# OCIAD1 (OCIA domain-containing protein 1) in Homo sapiens [Q9NX40] (entries 1 to 255 of 1021)

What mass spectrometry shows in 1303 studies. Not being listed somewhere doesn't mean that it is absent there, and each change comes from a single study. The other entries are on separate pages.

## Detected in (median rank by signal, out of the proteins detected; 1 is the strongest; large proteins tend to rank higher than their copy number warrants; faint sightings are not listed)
- Merkel cell carcinoma xenograft tumor (Homo sapiens with Mus musculus)	#430 of 11000 (1 study)
- skin tumor	#410 of 6500 (1 study)
- kidney tubules	#360 of 5000 (1 study)
- RH36 cells	#350 of 4300 (1 study)
- differentiated neurons	#320 of 3200 (1 study)
- DKFZ-BT40 cells	#440 of 5600 (1 study)
- PEO1 cells	#470 of 6300 (1 study)
- OMM2.3 cells	#350 of 3300 (1 study)
- induced hepatocytes	#470 of 5900 (1 study)
- TT cells	#650 of 8100 (1 study)
- DKFZ-BT66 cells	#560 of 5700 (1 study)
- bile duct	#510 of 4600 (1 study)
- right atrium	#570 of 5200 (2 studies, 520 to 610)
- left ventricle myocardium	#400 of 2700 (3 studies, 360 to 1200)
- H1299 cells	#680 of 7300 (3 studies, 520 to 680)
- tonsil	#600 of 5000 (1 study)
- interventricular septum	#640 of 5400 (1 study)
- left atrium	#630 of 5300 (1 study)
- DU145 cells	#680 of 6200 (2 studies, 360 to 1000)
- SU.86.86 cells	#780 of 7900 (1 study)
- MFM223 and MDA-MB-231 cells	#740 of 6900 (1 study)
- NUGC-4 cells	#430 of 2300 (1 study)
- OVCAR-3 cells	#790 of 7300 (3 studies, 370 to 820)
- glioblastoma primary cells	#520 of 3200 (1 study)
- acute myeloid leukemia cells	#610 of 4300 (1 study)
- neuroepithelial stem cells	#530 of 3200 (1 study)
- Flp-In T-REx 293 cells	#870 of 8300 (1 study)
- EBC-1 cells	#690 of 5000 (2 studies, 610 to 770)
- hESC-derived organoids	#820 of 7200 (1 study)
- HSMM-C3 cells	#630 of 4100 (1 study)
- BeWo b30 cells	#630 of 4000 (1 study)
- astrocytes (Homo sapiens with Human immunodeficiency virus 1 with Severe acute respiratory syndrome coronavirus 2)	#750 of 5600 (1 study)
- stem cell-derived islets	#680 of 4700 (1 study)
- occipital artery	#650 of 4200 (1 study)
- colon goblet cells	#840 of 6800 (1 study)
- astrocytes (Homo sapiens with Severe acute respiratory syndrome coronavirus 2)	#760 of 5600 (1 study)
- HEK293T cells (Homo sapiens with Severe acute respiratory syndrome coronavirus 2)	#740 of 5200 (1 study)
- liver spheroids	#620 of 3700 (2 studies, 500 to 750)
- mobilized peripheral blood CD34+ cells	#940 of 8300 (1 study)
- soleus muscle	#710 of 4700 (2 studies, 620 to 800)
- OV231 cells	#880 of 7200 (1 study)
- microglia	#890 of 7200 (1 study)
- jejunal enterocytes	#820 of 6200 (1 study)
- left ventricle	#740 of 5000 (5 studies, 510 to 1200)
- CD8+ CAR-T cells	#840 of 6400 (1 study)
- neural stem cells	#970 of 8400 (2 studies, 690 to 1200)
- pericytes (Homo sapiens with Human immunodeficiency virus 1 with Severe acute respiratory syndrome coronavirus 2)	#870 of 6500 (1 study)
- KM12C cells	#890 of 6800 (1 study)
- heart	#640 of 3500 (4 studies, 520 to 1300)
- leukemic stem/progenitor cells	#960 of 7800 (1 study)
- pericytes (Homo sapiens with Severe acute respiratory syndrome coronavirus 2)	#880 of 6500 (1 study)
- LNCaP cells	#780 of 5000 (8 studies, middle half 720 to 1300)
- right atrial appendage	#700 of 3900 (1 study)
- BT12 cells	#540 of 2400 (1 study)
- NCI-H23 cells	#880 of 6100 (2 studies, 630 to 1100)
- iPSC-derived dopaminergic neurons	#1100 of 8800 (1 study)
- H441 cells	#990 of 7600 (3 studies, 930 to 1400)
- low-grade serous ovarian carcinoma cell lines	#840 of 5500 (1 study)
- RT-112 cells	#580 of 2600 (1 study)
- articular chondrocytes	#980 of 7200 (1 study)
- HEL cells	#860 of 5500 (1 study)
- oral squamous cell carcinoma	#780 of 4600 (1 study)
- temporal cortex	#820 of 4800 (2 studies, 760 to 870)
- RD cells	#1000 of 7700 (2 studies, 510 to 1600)
- myospheres	#590 of 2500 (1 study)
- HCT-15 cells	#920 of 5900 (2 studies, 340 to 1500)
- LS1034 cells	#1100 of 7900 (1 study)
- QBI-293 cells	#1000 of 7000 (1 study)
- MM6 cells	#940 of 5900 (1 study)
- temporal artery	#790 of 4200 (1 study)
- chorionic villus	#320 of 680 (1 study)
- CD4+ CAR-T cells	#890 of 5100 (1 study)
- U-87 MG cells	#1100 of 7400 (3 studies, 970 to 1400)
- jejunal enteroids	#1000 of 6700 (1 study)
- primary hepatocytes	#870 of 4900 (3 studies, 580 to 960)
- pancreatic islets	#850 of 4700 (3 studies, 810 to 1200)
- amniotic fluid cells	#650 of 2700 (1 study)
- H1944 cells	#650 of 2700 (1 study)
- N/TERT-1 keratinocytes	#1000 of 6900 (1 study)
- alveoli	#480 of 1400 (1 study)
- BE(2)-C cells	#950 of 5400 (2 studies, 740 to 1200)
- jejunal mucosa	#1000 of 6400 (1 study)
- HFF-1 cells (Homo sapiens with Human betaherpesvirus 5)	#930 of 5100 (1 study)
- THP-1 cells (Homo sapiens with Semliki Forest virus)	#920 of 4900 (1 study)
- NCI-H2030 cells	#980 of 5600 (2 studies, 710 to 1300)
- MKN45 cells	#650 of 2400 (1 study)
- lung adenocarcinoma cells	#1100 of 7100 (2 studies, 930 to 1300)
- adrenal gland	#1000 of 6300 (3 studies, 960 to 2100)
- HD-MB03 cells	#870 of 4300 (2 studies)
- iPSC-derived endothelial cells	#1100 of 6700 (1 study)
- induced pluripotent stem cells	#1100 of 7000 (20 studies, middle half 890 to 1600)
- SK-MEL-2 cells	#1100 of 6600 (1 study)
- liver	#910 of 4700 (21 studies, middle half 740 to 1200)
- neuroblastoma cells	#830 of 3800 (1 study)
- monocyte-derived macrophages	#880 of 4300 (9 studies, middle half 840 to 1000)
- embryonic stem cells	#1100 of 7100 (6 studies, 550 to 3600)
- dentate gyrus	#940 of 4900 (1 study)
- H460 cells	#940 of 4800 (2 studies, 930 to 940)
- granulosa cells	#860 of 4000 (4 studies, 470 to 980)
- Panc 10.05 cells	#1000 of 5500 (1 study)
- urothelial tumor cells	#840 of 3700 (1 study)
- U251 cells	#1000 of 5400 (3 studies, 970 to 1800)
- BT-20 cells	#1100 of 6000 (2 studies, 1000 to 1100)
- EOL-1 cells	#1100 of 5900 (1 study)
- Mono-Mac-6 cells	#1100 of 6000 (1 study)
- substantia nigra	#990 of 5000 (2 studies, 190 to 1800)
- MD55A3 cells	#1200 of 7700 (1 study)
- LNCaP AI cells	#1200 of 6700 (1 study)
- valve interstitial cells	#1200 of 7600 (1 study)
- exocrine pancreas parenchyma	#1100 of 5900 (1 study)
- coronary artery endothelial cells	#970 of 4700 (3 studies, 780 to 1100)
- HEK293A cells	#940 of 4400 (1 study)
- muscle-tendon tissue	#780 of 3000 (1 study)
- ReN-derived astrocytes	#690 of 2300 (1 study)
- cardiac organoids	#1000 of 5200 (2 studies, 720 to 1300)
- blastocyst	#1100 of 5800 (1 study)
- HMC3 cells	#1300 of 8100 (2 studies, 540 to 2000)
- 2-cell embryo	#1100 of 6100 (1 study)
- MKL-1 cells (Homo sapiens with Merkel cell polyomavirus)	#900 of 3900 (1 study)
- pancreatic β-like cell spheroids	#700 of 2400 (1 study)
- cardiac microtissue	#830 of 3300 (1 study)
- KYSE-270 cells	#1300 of 8300 (1 study)
- HL-60 cells	#980 of 4600 (4 studies, 460 to 1200)
- MEG-01 cells	#1200 of 7300 (2 studies, 940 to 1500)
- KM12SM cells	#1200 of 6700 (1 study)
- Calu-3 cells	#1300 of 7400 (2 studies, 1100 to 1400)
- skeletal muscle fibers	#690 of 2200 (7 studies, 240 to 1700)
- giant cell tumor of bone cells	#1200 of 7000 (1 study)
- gastric cancer cell lines	#1300 of 7500 (1 study)
- proximal tubular epithelial cells	#1200 of 6400 (1 study)
- QH cells	#890 of 3500 (1 study)
- Panc-1 cells	#1200 of 6600 (5 studies, 1100 to 1900)
- SK-MEL-28 cells	#1300 of 7000 (2 studies, 1100 to 1400)
- BT40 cells	#1000 of 4600 (1 study)
- medulloblastoma tumor	#1400 of 8300 (1 study)
- Hep3B2.1-7 cells	#1200 of 6600 (1 study)
- iPSC-derived cardiomyocyte differentiation culture	#1000 of 4400 (1 study)
- SK-N-SH cells	#870 of 3300 (1 study)
- adrenal medulla	#750 of 2400 (1 study)
- frontal cortex	#980 of 4100 (3 studies, 960 to 4600)
- pericytes	#1200 of 6500 (1 study)
- AMO-1 cells	#960 of 3900 (2 studies, 580 to 1300)
- pancreatic cancer cells	#1200 of 6300 (3 studies, 580 to 1400)
- myocardium	#820 of 2800 (1 study)
- kidney cortex	#1100 of 4600 (2 studies, 950 to 1200)
- osteosarcoma cells	#1300 of 7100 (1 study)
- iPSC-derived cardiac cells	#1300 of 6800 (1 study)
- LGG275 astrocytoma cells	#1100 of 5300 (1 study)
- 22Rv1 cells	#1100 of 5100 (9 studies, middle half 900 to 1800)
- prostate cancer cells	#1000 of 4500 (4 studies, 260 to 1200)
- ML-2 cells	#1200 of 5800 (1 study)
- IMR-32 cells	#880 of 3200 (1 study)
- endothelial colony forming cells	#1400 of 8300 (1 study)
- EGI-1 cells	#1200 of 5800 (1 study)
- cortical organoids	#1100 of 4900 (4 studies, 760 to 1900)
- iPSC-derived myoblasts	#1200 of 5700 (1 study)
- HFE145 cells	#760 of 2400 (1 study)
- hepatic stellate cells	#1300 of 6400 (1 study)
- trophectoderm-like cells	#1500 of 8600 (1 study)
- HBLAK cells	#770 of 2400 (1 study)
- 1321N1 cells	#1600 of 11000 (1 study)
- ChiPS4 cells	#980 of 3900 (1 study)
- A549 cells	#1200 of 6200 (29 studies, middle half 930 to 1600)
- BxPC-3 cells	#920 of 3400 (2 studies)
- MCF10A cells	#1200 of 5600 (9 studies, middle half 640 to 1600)
- SKM-1 cells	#1200 of 6000 (1 study)
- iPSC-derived cardiomyocytes	#1100 of 4600 (8 studies, middle half 800 to 1300)
- hepatocytes	#950 of 3500 (7 studies, 740 to 1100)
- skin organoid epidermis	#1300 of 7100 (1 study)
- AC16 cells	#1300 of 6500 (2 studies, 1100 to 1500)
- HSC-6 cells	#910 of 3200 (1 study)
- THP-1 cells	#1100 of 4600 (18 studies, middle half 860 to 1200)
- urothelial tumoroids	#990 of 3800 (1 study)
- synovial fibroblasts	#1000 of 4100 (2 studies, 720 to 1300)
- HepaRG cells	#760 of 2200 (3 studies, 740 to 1000)
- NT2-D1 cells	#1100 of 4800 (1 study)
- Hs 578T cells	#1200 of 5800 (1 study)
- CuFi-5 cells	#990 of 3700 (1 study)
- SK-N-SH cells (Homo sapiens with Severe acute respiratory syndrome coronavirus 2)	#1100 of 4600 (1 study)
- K562 cells	#1300 of 5900 (23 studies, middle half 1000 to 1500)
- diffuse intrinsic pontine glioma cells	#840 of 2600 (1 study)
- iPSC-derived astrocytes (Homo sapiens with JC polyomavirus)	#1400 of 7600 (1 study)
- RPMI-8226 cells	#1300 of 6200 (2 studies, 1200 to 1300)
- AML cells	#1300 of 5800 (4 studies, 430 to 3300)
- HAP1 cells	#1400 of 7100 (11 studies, middle half 1100 to 1900)
- duodenum	#640 of 1500 (1 study)
- 293T cells (Homo sapiens with Severe acute respiratory syndrome coronavirus 2)	#1400 of 7600 (1 study)
- induced neurons	#1400 of 6700 (4 studies, 1000 to 1600)
- SW480 cells	#1400 of 6700 (8 studies, middle half 1100 to 1800)
- epithelium overlying fibroblastic foci	#840 of 2500 (1 study)
- fibroblasts	#1300 of 5700 (6 studies, 930 to 3500)
- RD cells (Homo sapiens with Enterovirus A71)	#850 of 2600 (1 study)
- SK-OV-3 cells	#1000 of 3900 (5 studies, 450 to 3200)
- kidney tubulointerstitium	#1400 of 6800 (1 study)
- ME-1 cells	#1300 of 5800 (1 study)
- A375R cells	#1300 of 5600 (1 study)
- CD34+ hematopoietic stem/progenitor cells	#1400 of 7000 (1 study)
- glioblastoma stem cells	#910 of 2900 (2 studies, 690 to 1100)
- exocrine pancreas	#1300 of 5800 (2 studies, 1200 to 1300)
- Ishikawa cells	#1200 of 5400 (2 studies, 920 to 1500)
- OPM-2 cells	#1500 of 8100 (1 study)
- PLB-985 cells	#1300 of 5900 (1 study)
- HaCaT cells	#1300 of 5800 (5 studies, 1100 to 2000)
- MAST109 cells	#1600 of 8700 (1 study)
- differentiated neural progenitor cells	#1300 of 5900 (1 study)
- SKOV3-IP1 cells	#1400 of 6300 (1 study)
- colorectal adenoma	#1200 of 5200 (2 studies)
- SK-N-BE(2) cells (Homo sapiens with Human alphaherpesvirus 3)	#1300 of 5600 (1 study)
- NCI-H660 cells	#1700 of 9500 (1 study)
- PL-21 cells	#1300 of 5700 (1 study)
- cardiac endothelial cells	#1600 of 8400 (1 study)
- glioma stem cells	#1400 of 7000 (3 studies, 910 to 1700)
- H4 cells	#1200 of 5100 (1 study)
- Kasumi-1 cells	#1200 of 5200 (2 studies, 930 to 1600)
- liver endothelial cells	#1600 of 8400 (1 study)
- bone marrow plasma cells	#1200 of 4900 (2 studies, 600 to 1800)
- skeletal muscle myotubes	#1000 of 3400 (2 studies, 950 to 1100)
- PC-3 cells	#1400 of 6400 (9 studies, middle half 1300 to 1800)
- pancreatic duct-like organoids	#1200 of 5200 (2 studies, 230 to 2300)
- blood outgrowth endothelial cells	#1600 of 8300 (1 study)
- iPSC-derived podocytes	#1000 of 3400 (1 study)
- THP-1 macrophages	#1200 of 4800 (8 studies, middle half 790 to 1400)
- heart left ventricle	#970 of 3100 (5 studies, 710 to 1300)
- medulloblastoma	#1500 of 7700 (2 studies, 1300 to 1700)
- iris	#920 of 2800 (1 study)
- ovarian tumor	#1500 of 7300 (3 studies, 1100 to 2100)
- bone marrow stromal stem cells	#1100 of 3700 (1 study)
- NT2 cells	#1400 of 6100 (2 studies, 1300 to 1500)
- MOLM-13 cells	#1300 of 5800 (3 studies, 810 to 1600)
- SW620 cells	#1400 of 6700 (4 studies, 660 to 3300)
- bone marrow mesenchymal stromal cells	#1200 of 4800 (2 studies, 880 to 1600)
- esophageal epithelium	#880 of 2500 (1 study)
- HEK293 cells	#1400 of 6000 (45 studies, middle half 1200 to 1700)
- keratinocytes	#1100 of 4100 (6 studies, 880 to 2000)
- thyroid gland	#1100 of 4000 (3 studies, 860 to 1300)
- iPSC-derived microglia	#1200 of 4800 (4 studies, 760 to 3300)
- iPSC-derived macrophages	#1200 of 4500 (4 studies, 620 to 2700)
- ERα-CALUX cells	#1200 of 4700 (1 study)
- telencephalic organoids	#1400 of 5900 (1 study)
- MCF7-TR cells	#640 of 1300 (1 study)
- WaGa cells (Homo sapiens with Merkel cell polyomavirus)	#1200 of 4200 (1 study)
- ABC-1 cells	#1000 of 3300 (1 study)
- VCaP cells	#1400 of 6300 (2 studies, 1300 to 1600)
- kidney endothelial cells	#1700 of 8500 (1 study)
- HK-2 cells (Homo sapiens with Severe acute respiratory syndrome coronavirus 2)	#1200 of 4300 (1 study)
- astrocytes	#1100 of 4000 (3 studies, 1000 to 1400)
- SET-2 cells	#1400 of 5900 (1 study)
- SK-N-BE(2) cells	#1500 of 6600 (2 studies, 1300 to 1600)
- JHOC-5 cells	#1500 of 6900 (2 studies, 710 to 2300)
- LX-2 cells	#1500 of 7300 (2 studies, 1100 to 2000)
- lung endothelial cells	#1700 of 8500 (1 study)
- LS180 cells	#1900 of 11000 (1 study)
- PNT1A cells	#1300 of 5300 (1 study)
- AC16 cells (Homo sapiens with Severe acute respiratory syndrome coronavirus 2)	#1200 of 4400 (1 study)
- skin fibroblasts	#1200 of 4300 (8 studies, middle half 1100 to 1800)